## SCAMP5, Secretory carrier-associated membrane protein 5 in Homo sapiens

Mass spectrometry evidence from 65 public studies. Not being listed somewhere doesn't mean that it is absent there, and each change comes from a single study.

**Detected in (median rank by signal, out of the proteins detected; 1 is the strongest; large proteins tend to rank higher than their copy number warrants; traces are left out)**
* substantia nigra: no. 280 of 3200 (2 studies, 250 to 310)
* iPSC-derived dopaminergic neurons: no. 550 of 8800 (1 study)
* temporal cortex: no. 610 of 4800 (2 studies, 490 to 730)
* prefrontal cortex: no. 750 of 5000 (2 studies, 420 to 1100)
* cerebral cortex: no. 840 of 4700 (4 studies, 770 to 1600)
* olfactory bulb: no. 710 of 3300 (1 study)
* frontal cortex: no. 900 of 3500 (6 studies, 530 to 2000)
* cerebellum: no. 980 of 3700 (4 studies, 690 to 1300)
* hippocampus: no. 1100 of 4100 (3 studies, 280 to 1900)
* occipital cortex: no. 1000 of 3800 (1 study)
* dorsolateral prefrontal cortex: no. 940 of 2800 (1 study)
* hippocampal graft (Homo sapiens with Mus musculus): no. 1600 of 7600 (1 study)
* dentate gyrus: no. 1300 of 4900 (1 study)
* parietal cortex: no. 1100 of 3700 (1 study)
* iPSC-derived midbrain dopaminergic neurons: no. 1600 of 6800 (2 studies, 1400 to 1800)
* meninges: no. 980 of 2400 (1 study)
* brainstem: no. 1400 of 4000 (1 study)
* brain: no. 1600 of 4700 (3 studies, 120 to 3500)
* white matter: no. 1600 of 4000 (2 studies, 590 to 2600)
* iPSC-derived neurons: no. 2200 of 6900 (5 studies, 1000 to 4800)
* middle temporal gyrus: no. 1500 of 3200 (1 study)
* sensorimotor cortex: no. 1600 of 3200 (1 study)
* induced neurons: no. 2500 of 6900 (4 studies, 1300 to 3300)
* temporal lobe: no. 1900 of 3800 (1 study)
* iPSC-derived cortical neurons: no. 2100 of 4600 (1 study)
* high-grade glioma: no. 2100 of 4600 (1 study)
* premotor cortex: no. 2000 of 3700 (1 study)
* cerebral organoids: no. 3900 of 7500 (3 studies, 2400 to 4200)
* iPSC-derived neural cells: no. 4700 of 8300 (1 study)
* SK-N-BE(2) cells: no. 4800 of 7600 (1 study)
* medulloblastoma: no. 5100 of 8200 (1 study)
* medulloblastoma tumor: no. 5200 of 8300 (1 study)
* NCI-H929 cells: no. 5300 of 8500 (1 study)
* iPSC-derived cardiomyocytes: no. 7100 of 11000 (1 study)

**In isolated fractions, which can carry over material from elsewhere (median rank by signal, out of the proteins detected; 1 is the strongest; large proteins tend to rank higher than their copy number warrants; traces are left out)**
* NBL-S cells, plasma membrane: no. 220 of 4800 (1 study)
* prefrontal cortex, small extracellular vesicles: no. 83 of 510 (1 study)
* NB-EBC1 cells, plasma membrane: no. 350 of 5000 (1 study)
* neuroblastoma xenograft, plasma membrane: no. 380 of 4300 (1 study)
* NGP cells, plasma membrane: no. 570 of 5500 (1 study)
* brain white matter, myelin: no. 680 of 4600 (1 study)
* Kelly cells, plasma membrane: no. 660 of 3400 (1 study)
* SK-N-BE(2)-C cells, plasma membrane: no. 820 of 4900 (1 study)
* white matter, extracellular vesicles: no. 740 of 3500 (1 study)
* cerebral cortex, synaptoneurosomes: no. 940 of 5400 (1 study)
* IMR-5 cells, plasma membrane: no. 880 of 4500 (1 study)
* hippocampus, RIPA buffer extract: no. 980 of 4200 (1 study)
* hippocampus, lysis buffer extract: no. 1200 of 4300 (1 study)
* retina, RIPA buffer extract: no. 1200 of 4600 (1 study)

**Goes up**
* human cerebral organoids derived from stem cells; day 43 vs day 0 of differentiation: 1.6x (n=4)
* human cerebral organoids derived from stem cells; day 70 vs day 0 of differentiation: 2.6x (n=4)
* human cerebral organoids derived from stem cells; day 120 vs day 0 of differentiation: 2.8x (n=4)
* human neural stem cells differentiated in culture for 14 days vs human neural stem cells in culture; 14 days of differentiation (PBS) vs undifferentiated: 8.4x (n=3)
* human HEK293T cells; chronic heat stress 39 °C for 4 days vs 37 °C, Hsp90α knockout: 5x (n=3)
* human hiPSC-derived Ngn2-induced neurons vs human hiPSCs; Ngn2-induced neurons (18 days) vs hiPSCs: 8.1x (n=2)
* H9 human embryonic stem cells differentiating into induced neurons by NGN2 induction; day 2 vs day 0 of neuronal differentiation: 1.9x (n=2)
* H9 human embryonic stem cells differentiating into induced neurons by NGN2 induction; day 4 vs day 0 of neuronal differentiation: 3.1x (n=2)
* H9 human embryonic stem cells differentiating into induced neurons by NGN2 induction; day 6 vs day 0 of neuronal differentiation: 3.7x (n=2)
* H9 human embryonic stem cells differentiating into induced neurons by NGN2 induction; day 8 vs day 0 of neuronal differentiation: 4.1x (n=2); this study has 2 more such comparisons
* human iPSC-derived NGN2-induced glial-free excitatory neurons (igNeurons) differentiated from iPSCs; 9 days of differentiation vs undifferentiated iPSCs: quantified only in Day 9 (n=3)
* human iPSC-derived NGN2-induced glial-free excitatory neurons (igNeurons) differentiated from iPSCs; day 15 vs day 9 of differentiation: 1.8x (n=3)
* human iPSC-derived NGN2-induced glial-free excitatory neurons (igNeurons) differentiated from iPSCs; day 40 neurons vs undifferentiated iPSCs: quantified only in Day 40 (n=3)
* human iPSC-derived cells carrying doxycycline-inducible NGN2, cultured feeder-free; day 7 of neuronal induction vs undifferentiated iPSCs: 6.7x (n=3)
* human iPSC-derived cells carrying doxycycline-inducible NGN2, cultured feeder-free; day 14 of neuronal induction vs undifferentiated iPSCs: 11x (n=3)
* human KOLF2.1J iPSCs differentiated into neurons in culture; day 3 of neuronal differentiation vs undifferentiated iPSCs: 7x (n=5)
* human KOLF2.1J iPSCs differentiated into neurons in culture; day 7 of neuronal differentiation vs undifferentiated iPSCs: 22x (n=5)
* human KOLF2.1J iPSCs differentiated into neurons in culture; day 10 of neuronal differentiation vs undifferentiated iPSCs: 67x (n=5)
* human KOLF2.1J iPSCs differentiated into neurons in culture; day 14 of neuronal differentiation vs undifferentiated iPSCs: 110x (n=5); this study has 2 more such comparisons
* human LUHMES cells differentiated towards neurons in culture; day 15 of differentiation vs day 0, wild type: quantified only in WT day 15 (n=3)
* human MDA-MB-231 breast cancer cells; palbociclib (7 days) vs DMSO, in serum-containing medium: 1.5x (n=2)
* human MDA-MB-231 breast cancer cells; palbociclib (7 days) vs DMSO, serum-free medium for the last 24 h: 1.4x (n=3)
* in vitro differentiated human SGBS adipocytes; rosiglitazone vs DMSO (4 days): 2.2x (n=4)
* in vitro differentiated human SGBS adipocytes; rosiglitazone vs DMSO (8 days): 2.6x (n=3)
* in vitro differentiated human SGBS adipocytes; 10 µM TBBPS vs DMSO (8 days): 2.4x (n=4)
* in vitro differentiated human SGBS adipocytes; 10 µM TCBPS vs DMSO (8 days): 2.4x (n=4)
* human SH-SY5Y neuroblastoma cells; differentiation for 10 days vs undifferentiated, wild type: 1.6x (n=3)

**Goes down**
* human induced pluripotent stem cell-derived retinal pigment epithelium monolayers; 48 h after enzymatic dissociation vs undissociated monolayer: 1.8x (n=3)

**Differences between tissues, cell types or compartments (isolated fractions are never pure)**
* extracellular vesicles isolated by density gradient from postmortem brain tissue of individuals with Alzheimer's disease; density fraction 7 (mitochondria-enriched EVs) vs fraction 4 (endo-lysosomal-enriched EVs): 2x lower (n=8)
* cortical brain tissue of healthy adult humans; isolated cerebral vessels vs bulk cortical tissue: 2.4x lower (n=4)
* Homo sapiens prefrontal cortex; large EVs vs small EVs, both from non-demented controls: 7.6x lower (n=3, technical repeats)